Title: Sus scrofa TBC1D20 TBC1 domain family member 20

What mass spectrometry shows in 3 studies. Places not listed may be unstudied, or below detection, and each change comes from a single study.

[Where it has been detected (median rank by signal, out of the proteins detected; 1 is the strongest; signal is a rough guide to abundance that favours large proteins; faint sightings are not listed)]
pancreatic ductal organoids; rank 3900 of 8300 (1 study)
pituitary gland; rank 4200 of 6400 (1 study)
pancreas; rank 4700 of 6900 (1 study)